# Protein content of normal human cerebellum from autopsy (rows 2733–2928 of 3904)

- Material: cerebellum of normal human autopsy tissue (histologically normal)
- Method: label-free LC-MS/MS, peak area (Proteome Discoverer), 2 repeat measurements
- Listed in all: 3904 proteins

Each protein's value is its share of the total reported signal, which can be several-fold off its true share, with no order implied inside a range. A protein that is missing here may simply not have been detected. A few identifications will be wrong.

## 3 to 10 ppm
- AARSD1
- ABCD3
- ACSF3
- ADHFE1
- AGPAT3
- AKTIP
- ALOX5
- ANLN
- APBA2
- ARHGAP44
- ARHGAP5
- ARHGEF4
- ARHGEF9
- ARL1
- ATAD1
- ATP6V0A2
- ATP8A2
- BBOX1
- BCAR1
- BRAF
- BRSK1
- C11orf68
- C1QA
- CAVIN2
- CBLN3
- CCDC127
- CHID1
- CHMP7
- CIAPIN1
- CNBP
- CNK3/IPCEF1
- CNST
- COQ3
- CPQ
- CPSF2
- CPSF7
- CRP
- CTPS2
- CWC22
- CYTH1
- DDHD2
- DDRGK1
- DFFA
- DNAJB11
- DNAJC9
- DYRK1A
- EHBP1
- EIF4G1
- ERAP1
- EXOC7
- F8A1
- FAF2
- FAM107B
- FAM98A
- FARP1
- FERMT1
- FERMT2
- FLII
- FLYWCH2
- FMN2
- FNBP1
- FRY
- GATAD2B
- GHDC
- GIPC1
- GK2
- GLIPR2
- HMGN4
- HMOX2
- HOGA1
- HOOK3
- HSBP1
- HTATSF1
- IDE
- IMPDH2
- INPP5J
- ISYNA1
- ITM2B
- IVD
- JAM2
- KCND2
- KCNIP4
- LARS2
- LIMCH1
- LIMS1
- LRRC8A
- LYRM4
- MADD
- MAGI2
- MANF
- MAPK8IP3
- MARK1
- MARK2
- MARK3
- MGLL
- MICU3
- MPP1
- MRPL1
- MT-ND4
- MTCH1
- MTHFD1L
- MTMR1
- MTX1
- NCLN
- NDRG1
- NDUFAF2
- NDUFV3
- NGLY1
- NPEPL1
- NT5DC1
- NUDCD2
- NUP188
- NUP98
- OPA3
- PCIF1
- PCYOX1L
- PEX11B
- PIR
- PITPNM1
- PLCB1
- PLCL1
- PLRG1
- PLS1
- POLR2A
- POLR2B
- POLR2I
- PPM1B
- PRC1
- PRKAG1
- PRKAR1B
- PRKCE
- PRKCZ
- PRMT5
- PSMB7
- PSME1
- PTEN
- PTK2
- PTK2B
- PTPMT1
- PXK
- RAB11FIP5
- RAE1
- RANBP2
- RBM17
- RCC2
- RIT2
- RMND1
- RPA2
- RPS28
- RTTN
- SAR1B
- SCAMP2
- SCLY
- SELENOM
- SEMA4C
- SETD7
- SFXN4
- SHMT1
- SIRT5
- SLC24A2
- SLC25A25
- SLC25A42
- SLC8A1
- SMAP1
- SMARCA5
- SMYD3
- SNAPIN
- SNRNP40
- SORT1
- SPATA13
- STAT5B
- STRN3
- STX6
- SYAP1
- TACO1
- TBC1D9B
- TBRG4
- TCEA1
- TIGAR
- TMED10
- TSPYL4
- TXN2
- TXNDC5
- UBE2L6
- UBLCP1
- UQCC2
- USP39
- VAC14
- VPS13C
- VPS52
- WASHC5
- WDR48
- WNK1
- WNK2
- YY1
- YY2